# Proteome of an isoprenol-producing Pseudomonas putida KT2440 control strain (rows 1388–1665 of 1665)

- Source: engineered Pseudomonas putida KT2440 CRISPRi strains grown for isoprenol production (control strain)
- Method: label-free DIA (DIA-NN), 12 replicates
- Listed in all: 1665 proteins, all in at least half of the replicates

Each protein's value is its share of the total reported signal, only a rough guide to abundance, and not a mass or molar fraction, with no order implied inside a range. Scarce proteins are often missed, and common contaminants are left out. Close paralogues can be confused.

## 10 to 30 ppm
- aapM (General amino acid ABC transporter, permease protein) [Q88NB3]
- ampG (Muropeptide permease AmpG) [Q88N61]
- anmK (Anhydro-N-acetylmuramic acid kinase) [Q88QQ4]
- argC2 (N-acetyl-gamma-glutamyl-phosphate reductase 2) [P59308]
- cadA-2 (Cadmium translocating P-type ATPase) [Q88CP1]
- ccoO-1 (Cytochrome c oxidase, cbb3-type, subunit II) [Q88F48]
- cdsA (Phosphatidate cytidylyltransferase) [Q88MH5]
- cioA (Ubiquinol oxidase subunit I, cyanide insensitive) [Q88E17]
- coaE (Dephospho-CoA kinase) [Q88Q65]
- colR (DNA-binding response regulator ColR) [Q88PE9]
- cpoB (Cell division coordinator CpoB) [P0A130]
- creA (CreA protein) [Q88Q06]
- ctpL (Methyl-accepting chemotaxis transducer for inorganic phosphate CtpL) [Q88QD2]
- cysP (Sulfate ABC transporter, periplasmic sulfate-binding protein) [Q88CK9]
- dusA (tRNA-dihydrouridine(20/20a) synthase) [Q88KX0]
- erpA (Iron-sulfur cluster insertion protein ErpA) [Q88QQ5]
- fadH (2,4-dienoyl-CoA reductase FadH) [Q88LC7]
- flgG (Flagellar basal-body rod protein FlgG) [Q88ER8]
- fliL (Flagellar protein FliL) [Q88EU4]
- fliS (Flagellar biosynthetis protein FliS) [Q88ES8]
- folC (Folylpolyglutamate synthetase) [Q88LD8]
- fpvA (Outer membrane ferripyoverdine receptor) [Q88F81]
- gmhB (D-glycero-beta-D-manno-heptose-1,7-bisphosphate 7-phosphatase) [Q88RS0]
- hprA (Glycerate dehydrogenase) [Q88PT6]
- hrpB (ATP-dependent helicase HrpB) [Q88DQ1]
- hsdR (Type I restriction-modification system, R subunit) [Q88DS9]
- iscA (Iron-binding protein IscA) [Q88PK6]
- ispA (Geranyltranstransferase) [Q88QG6]
- lgt (Phosphatidylglycerol--prolipoprotein diacylglyceryl transferase) [Q88CN8]
- lpd3 (Dihydrolipoyl dehydrogenase) [Q88C17]
- lpxD (UDP-3-O-acylglucosamine N-acyltransferase) [Q88MH0]
- maf-2 (7-methyl-GTP pyrophosphatase) [Q88LM1]
- miaA (tRNA dimethylallyltransferase) [Q88DD2]
- mltB (Membrane-bound lytic murein transglycosylase B) [Q88DM0]
- mutM (Formamidopyrimidine-DNA glycosylase) [Q88CQ5]
- nadA (Quinolinate synthase A) [Q88NH8]
- oprG (Outer membrane protein OprG) [Q88QI8]
- pdxA (4-hydroxythreonine-4-phosphate dehydrogenase) [Q88QT5]
- pedH (Quinoprotein alcohol dehydrogenase PedH) [Q88JH0]
- phnW (2-aminoethylphosphonate--pyruvate transaminase) [Q88KT0]
- phnX (Phosphonoacetaldehyde hydrolase) [Q88KT1]
- PP_0020 (Uncharacterized protein) [Q88RV9]
- PP_0058 (1-acyl-sn-glycerol-3-phosphate acyltransferase, putative) [Q88RS1]
- PP_0173 (Transcriptional factor-related protein) [Q88RF7]
- PP_0181 (TIGR02647 family protein) [Q88RE9]
- PP_0251 (Phosphatidic acid phosphatase type 2/haloperoxidase domain-containing protein) [Q88R82]
- PP_0259 (Hydrolase, haloacid dehalogenase-like family) [Q88R75]
- PP_0288 (Oxalate/formate antiporter, putative) [Q88R46]
- PP_0353 (Exonuclease) [Q88QY1]
- PP_0359 (Stress response kinase A) [Q88QX5]
- PP_0411 (Polyamine-transporting ATPase) [Q88QS7]
- PP_0412 (Polyamine ABC transporter, periplasmic polyamine-binding protein) [Q88QS6]
- PP_0521 (Uncharacterized protein) [Q88QH2]
- PP_0570 (Extracellular protein, putative) [Q88QC4]
- PP_0624 (Laccase domain protein) [Q88Q72]
- PP_0742 (Renalase) [Q88PV6]
- PP_0772 (Metallo-beta-lactamase family protein) [Q88PS6]
- PP_0871 (Glycine betaine/carnitine/choline ABC transporter, permease protein, putative) [Q88PH9]
- PP_0891 (Lipid/polyisoprenoid-binding YceI-like domain-containing protein) [Q88PF9]
- PP_1026 (Peptidase, M23/M37 family) [Q88P27]
- PP_1087 (Outer membrane protein, OmpA family) [Q88NW6]
- PP_1120 (Uncharacterized protein) [Q88NT4]
- PP_1125 (Helicase, putative) [Q88NS9]
- PP_1201 (Bacterial virulence domain-containing protein) [Q88NK6]
- PP_1349 (Corrinoid adenosyltransferase) [Q88N66]
- PP_1398 (Flavin reductase like domain-containing protein) [Q88N18]
- PP_1406 (DUF4917 domain-containing protein) [Q88N10]
- PP_1412 (Enoyl-CoA hydratase/isomerase family protein) [Q88N06]
- PP_1418 (Tricarboxylate transport protein TctC, putative) [Q88N00]
- PP_1475 (CAIB/BAIF family protein) [Q88MU3]
- PP_1486 (Polyamine ABC transporter, periplasmic polyamine-binding protein) [Q88MT2]
- PP_1498 (Lipoprotein, putative) [Q88MS1]
- PP_1499 (Flavohemoglobin expression-modulating QEGLA motif protein) [Q88MS0]
- PP_1510 (Carboxyvinyl-carboxyphosphonate phosphorylmutase, putative) [Q88MR0]
- PP_1523 (Uncharacterized protein) [Q88MP7]
- PP_1526 (Beta-(1-3)-glucosyl transferase, putative) [Q88MP4]
- PP_1631 (AMP nucleosidase) [Q88ME2]
- PP_1658 (Nucleoprotein/polynucleotide-associated enzyme) [Q88MB6]
- PP_1721 (Hydrolase, haloacid dehalogenase-like family) [Q88M53]
- PP_1743 (Sodium:solute symporter family protein) [Q88M32]
- PP_1820 (Benzoate transport protein) [Q88LV7]
- PP_1832 (1,2-dihydroxy-3-keto-5-methylthiopentene dioxygenase) [Q88LU5]
- PP_1967 (Deoxyribonuclease, TatD family) [Q88LG6]
- PP_2002 (Oxidoreductase, short chain dehydrogenase/reductase family) [Q88LD3]
- PP_2013 (Calcineurin-like phosphoesterase domain-containing protein) [Q88LC2]
- PP_2053 (DUF3144 domain-containing protein) [Q88L82]
- PP_2138 (DUF1653 domain-containing protein) [Q88L00]
- PP_2147 (Peptidoglycan-binding protein CsiV) [Q88KZ2]
- PP_2387 (SGNH/GDSL hydrolase family protein) [Q88KA3]
- PP_2448 (Gamma-glutamylputrescine oxidase) [Q88K44]
- PP_2449 (SPOR domain-containing protein) [Q88K43]
- PP_2472 (Transcriptional regulator, MerR family) [Q88K21]
- PP_2492 (Butanol dehydrogenase, NADH-dependent, putative) [Q88K01]
- PP_2566 (Leucine-rich repeat domain protein) [Q88JT1]
- PP_2893 (Translocation and assembly module TamB C-terminal domain-containing protein) [Q88IV6]
- PP_3071 (Acetoacetyl-CoA synthetase, putative) [Q88IC8]
- PP_3093 (Type VI secretion system baseplate subunit TssK) [Q88IA6]
- PP_3100 (Type VI secretion protein) [Q88I99]
- PP_3107 (DUF1795 domain-containing protein) [Q88I92]
- PP_3132 (Polysaccharide transporter, putative) [Q88I69]
- PP_3133 (Oxidoreductase, putative) [Q88I68]
- PP_3140 (Glycosyl transferase, group 2 family protein) [Q88I61]
- PP_3148 (Glutamine synthetase, putative) [Q88I53]
- PP_3154 (Lipid A deacylase) [Q88I47]
- PP_3166 (Catechol 1,2-dioxygenase) [Q88I35]
- PP_3174 (Oxidoreductase, putative) [Q88I28]
- PP_3186 (Transcriptional activator, putative) [Q88I16]
- PP_3237 (Universal stress protein family) [Q88HW6]
- PP_3288 (Universal stress protein family) [Q88HR5]
- PP_3359 (Hydroxycinnamic acid degradation regulator, putative) [Q88HJ7]
- PP_3361 (Aminotransferase, class III) [Q88HJ5]
- PP_3506 (Magnesium chelatase, subunit ChII) [Q88H59]
- PP_3509 (Glyoxalase family protein) [Q88H56]
- PP_3591 (Malate dehydrogenase, putative) [Q88GX6]
- PP_3699 (Uncharacterized protein) [Q88GM2]
- PP_3957 (Choline/carnitine/betaine transporter family protein) [Q88FX0]
- PP_4013 (MutT/nudix family protein) [Q88FS0]
- PP_4197 (Transcriptional regulator, GntR family) [Q88FA1]
- PP_4249 (KANL3/Tex30 alpha/beta hydrolase-like domain-containing protein) [Q88F50]
- PP_4362 (HPt domain-containing protein) [Q88EU1]
- PP_4377 (Flagellin FlaG, putative) [Q88ES6]
- PP_4482 (Transcriptional regulator, AraC family) [Q88EI1]
- PP_4601 (Transcriptional regulator, LysR family) [Q88E66]
- PP_4619 (Maleylacetoacetate isomerase, putative) [Q88E49]
- PP_4707 (OsmY-related protein) [Q88DW1]
- PP_4834 (SPFH domain/Band 7 family protein) [Q88DJ1]
- PP_4844 (Branched-chain amino acid ABC transporter, ATP-binding protein, putative) [Q88DI1]
- PP_4863 (Branched-chain amino acid ABC transporter, ATP-binding protein) [Q88DG2]
- PP_4905 (Motility protein, MotA family) [Q88DC2]
- PP_4932 (D-arabinose 1-dehydrogenase) [Q88D95]
- PP_4940 (Glycosyltransferase) [Q88D87]
- PP_4974 (Na+/H+ antiporter, putative) [Q88D53]
- PP_4983 (Flavin-containing monamine oxidase family protein) [Q88D45]
- PP_5094 (Pyridoxal phosphate homeostasis protein) [Q88CT6]
- PP_5113 (Predicted Zn-dependent peptidases) [Q88CR7]
- PP_5174 (Efflux membrane fusion protein, RND family) [Q88CK6]
- PP_5212 (Oxidoreductase, iron-sulfur-binding) [Q88CG9]
- PP_5235 (Ubiquinone biosynthesis accessory factor UbiK) [Q88CE6]
- PP_5258 (Aldehyde dehydrogenase family protein) [Q88CC3]
- PP_5319 (Lipoprotein) [Q88C64]
- PP_5331 (Long-chain acyl-CoA thioester hydrolase family protein) [Q88C52]
- PP_5350 (Transcriptional regulator, RpiR family) [Q88C33]
- pstS (Phosphate ABC transporter, periplasmic phosphate-binding protein) [Q88C54]
- pth (Peptidyl-tRNA hydrolase) [Q88PX8]
- recQ (ATP-dependent DNA helicase RecQ) [Q88EE9]
- rlmE (Ribosomal RNA large subunit methyltransferase E) [Q88DV0]
- rlmJ (Ribosomal RNA large subunit methyltransferase J) [Q88D82]
- rsmB (Ribosomal RNA small subunit methyltransferase B) [Q88RR3]
- ruvB (Holliday junction branch migration complex subunit RuvB) [Q88NJ0]
- sbcD (Exonuclease SbcD) [Q88LB0]
- tpm (Thiopurine S-methyltransferase) [Q88LQ9]
- truD (tRNA pseudouridine synthase D) [Q88MF2]
- ureA (Urease subunit gamma) [Q88J06]
- ureC (Urease subunit alpha) [Q88J04]
- xseA (Exodeoxyribonuclease 7 large subunit) [Q88P26]
- zwf-3 (Glucose-6-phosphate 1-dehydrogenase) [Q88C32]

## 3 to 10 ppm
- aguA (Agmatine deiminase) [Q88R68]
- ampC (Beta-lactamase) [Q88IX3]
- arcD (Arginine/ornithine antiporter) [Q88P51]
- bolA (BolA protein) [Q88M18]
- braE (High-affinity branched-chain amino acid transport protein) [Q88NR6]
- cheR3 (Putative methyltransferase Cher3) [Q88GG4]
- cobI (Precorrin-2 C20-methyltransferase) [Q88DJ8]
- cysT (Sulfate ABC transporter, permease protein) [Q88CL0]
- dadX (Alanine racemase, catabolic) [Q88CB2]
- fadB2x (3-hydroxyacyl-CoA dehydrogenase FadB2x) [Q88KS5]
- fdhE (Protein FdhE homolog) [Q88QJ9]
- flgF (Flagellar basal-body rod protein FlgF) [Q88ER7]
- fliA (RNA polymerase sigma factor FliA) [Q88EW1]
- folK-1 (2-amino-4-hydroxy-6-hydroxymethyldihydropteridine pyrophosphokinase) [Q88QU3]
- greB (Transcription elongation factor GreB) [Q88KH5]
- hemK (Release factor glutamine methyltransferase) [Q88PW4]
- hscB (Co-chaperone protein HscB homolog) [Q88PK5]
- hutC (Histidine utilization repressor) [Q88CZ4]
- hutG (Formiminoglutamase) [Q88D00]
- ihfB (Integration host factor subunit beta) [P0A128]
- ispF (2-C-methyl-D-erythritol 2,4-cyclodiphosphate synthase) [Q88MF3]
- mexT (Transcriptional regulator MexT) [Q88J23]
- minC (Probable septum site-determining protein MinC) [Q88M41]
- nadD (Probable nicotinate-nucleotide adenylyltransferase) [Q88DL5]
- ndh (NADH dehydrogenase) [Q88Q70]
- nicR (HTH-type transcriptional repressor NicR) [Q88FY0]
- phaN (Phenylacetic acid degradation transcriptional repressor) [Q88HR7]
- plsB (Glycerol-3-phosphate acyltransferase) [Q88MQ0]
- plsX (Phosphate acyltransferase) [Q88LL8]
- PP_0019 (Uncharacterized protein) [Q88RW0]
- PP_0030 (Histidine kinase) [Q88RU9]
- PP_0141 (ABC transporter, ATP-binding protein, putative) [Q88RI8]
- PP_0142 (ABC transporter, permease protein, putative) [Q88RI7]
- PP_0262 (Thioesterase putative domain-containing protein) [Q88R72]
- PP_0357 (ACT domain protein) [Q88QX7]
- PP_0408 (Hydrolase or acyltransferase) [Q88QT0]
- PP_0430 (Uncharacterized protein) [Q88QQ8]
- PP_0439 (Sporulation domain-containing protein) [Q88QP9]
- PP_0578 (Methyltransferase, putative) [Q88QB6]
- PP_0586 (Heavy metal translocating P-type ATPase) [Q88QA8]
- PP_0694 (Chromosome partitioning protein) [Q88Q04]
- PP_0707 (Membrane protein, putative) [Q88PZ1]
- PP_0743 (Conserved protein with NAD(P)-binding Rossmann-fold domain) [Q88PV5]
- PP_0883 (Porin, putative) [Q88PG7]
- PP_0919 (ATPase) [Q88PD1]
- PP_0938 (YhdP central domain-containing protein) [Q88PB2]
- PP_0983 (LPS export ABC transporter permease LptG) [Q88P70]
- PP_1013 (Histidine kinase) [Q88P40]
- PP_1058 (peptidoglycan glycosyltransferase) [Q88NZ5]
- PP_1077 (Cys-tRNA(Pro)/Cys-tRNA(Cys) deacylase) [Q88NX6]
- PP_1124 (Copper resistance protein D domain-containing protein) [Q88NT0]
- PP_1142 (DUF2288 domain-containing protein) [Q88NR3]
- PP_1143 (3-hydroxyisobutyrate dehydrogenase family protein) [Q88NR2]
- PP_1146 (Lipoprotein) [Q88NQ9]
- PP_1184 (Dienelactone hydrolase family protein) [Q88NM3]
- PP_1202 (Membrane protein, putative) [Q88NK5]
- PP_1397 (Uncharacterized protein) [Q88N19]
- PP_1458 (Metabolite-proton symporter) [Q88MW0]
- PP_1459 (CBS domain protein) [Q88MV9]
- PP_1487 (Tellurite resistance TerB family protein) [Q88MT1]
- PP_1500 (Lipoprotein, putative) [Q88MR9]
- PP_1633 (Quorum-sensing-regulated virulence factor) [Q88ME0]
- PP_1647 (DUF306 domain-containing protein) [Q88MC6]
- PP_1668 (DnaA family protein) [Q88MA6]
- PP_1759 (DSBA-like thioredoxin domain-containing protein) [Q88M16]
- PP_1795 (Uncharacterized protein) [Q88LY1]
- PP_1842 (Glutamine amidotransferase, class I) [Q88LT5]
- PP_1964 (Deoxynucleotide monophosphate kinase, putative) [Q88LG8]
- PP_1968 (Transcriptional regulator, TetR family) [Q88LG5]
- PP_2016 (DUF2797 domain-containing protein) [Q88LB9]
- PP_2036 (Dihydrodipicolinate synthase, putative) [Q88L99]
- PP_2125 (Probable lipid kinase YegS-like) [Q88L12]
- PP_2130 (Soluble lytic transglycosylase, putative) [Q88L07]
- PP_2140 (PasA protein) [Q88KZ8]
- PP_2296 (MarR family transcriptional regulator) [Q88KJ4]
- PP_2325 (2-dehydropantoate 2-reductase) [Q88KG5]
- PP_2332 (Retropepsin-like aspartic endopeptidase domain-containing protein) [Q88KF8]
- PP_2341 (6-carboxy-5,6,7,8-tetrahydropterin synthase) [Q88KE9]
- PP_2421 (Acetyltransferase, GNAT family) [Q88K70]
- PP_3014 (Lipoprotein) [Q88II5]
- PP_3024 (ATP-binding protein) [Q88IH5]
- PP_3033 (Pyocin R2_PP, transcriptional repressor, CI/C2 family) [Q88IG6]
- PP_3091 (ImcF-like family protein) [Q88IA8]
- PP_3130 (Uncharacterized protein) [Q88I71]
- PP_3134 (Conserved domain protein) [Q88I67]
- PP_3364 (Response regulator) [Q88HJ2]
- PP_3441 (Uncharacterized protein) [Q88HB9]
- PP_3445 (DUF1173 domain-containing protein) [Q88HB5]
- PP_3525 (FAD/FMN-containing dehydrogenase) [Q88H40]
- PP_3557 (Methyl-accepting chemotaxis transducer) [Q88H08]
- PP_3775 (Sarcosine oxidase, putative) [Q88GE9]
- PP_4150 (Peptide ABC transporter, ATP-binding protein) [Q88FE7]
- PP_4285 (5-hydroxyisourate hydrolase) [Q88F14]
- PP_4399 (Glutamine synthetase, putative) [Q88EQ4]
- PP_4424 (Transcriptional regulator, AsnC family) [Q88EN0]
- PP_4503 (DNA-binding response regulator) [Q88EG2]
- PP_4542 (ABC transporter, ATP-binding protein/permease protein, putative) [Q88EC4]
- PP_4551 (Hydrolase, alpha/beta fold family) [Q88EB5]
- PP_4582 (Uncharacterized protein) [Q88E84]
- PP_4652 (Membrane protein, putative) [Q88E16]
- PP_4775 (Glycine zipper family protein) [Q88DP8]
- PP_4785 (Sel1 repeat family protein) [Q88DN9]
- PP_4864 (Branched-chain amino acid ABC transporter, ATP-binding protein) [Q88DG1]
- PP_4954 (Uncharacterized protein) [Q88D73]
- PP_4959 (Sensory box protein/response regulator) [Q88D68]
- PP_4961 (Lipoprotein, putative) [Q88D66]
- PP_4971 (Membrane-bound lytic murein transglycosylase A) [Q88D56]
- PP_5090 (Cell division protein) [Q88CU0]
- PP_5126 (HDOD domain-containing protein) [Q88CQ4]
- PP_5232 (Transcriptional regulator SutA RNAP-binding domain-containing protein) [Q88CE9]
- PP_5330 (Major facilitator family transporter) [Q88C53]
- recB (RecBCD enzyme subunit RecB) [Q88DZ5]
- rlmG (Ribosomal RNA large subunit methyltransferase G) [Q88E20]
- rlmH (Ribosomal RNA large subunit methyltransferase H) [Q88DL7]
- selA (L-seryl-tRNA(Sec) selenium transferase) [Q88QJ8]
- ubiH (2-octaprenyl-6-methoxyphenyl hydroxylase) [Q88CI2]
- waaG (Lipopolysaccharide core biosynthesis protein WaaG) [Q88QZ1]
- wrbA (NAD(P)H dehydrogenase (quinone)) [Q88MC9]
- ydiU (Protein nucleotidyltransferase YdiU) [Q88CW2]

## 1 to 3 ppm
- mucA (Sigma factor algU negative regulatory protein MucA) [Q88MZ0]
- PP_1983 (Sensory box protein) [Q88LF0]
- PP_3370 (Oxidoreductase, aldo/keto reductase family) [Q88HI7]